Mesocricetus auratus Lysophosphatidylserine lipase ABHD12 (Abhd12)

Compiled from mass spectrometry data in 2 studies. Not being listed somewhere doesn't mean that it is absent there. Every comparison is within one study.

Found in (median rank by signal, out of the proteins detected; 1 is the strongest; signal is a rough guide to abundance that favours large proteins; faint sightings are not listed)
  inferior colliculus — no. 1400 of 5000 (1 study)
  BHK-21 cells — no. 2300 of 7000 (1 study)

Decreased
  hamster BHK-21 fibroblast cells | 4 °C cold exposure vs 37 °C | 1.4-fold (n=4)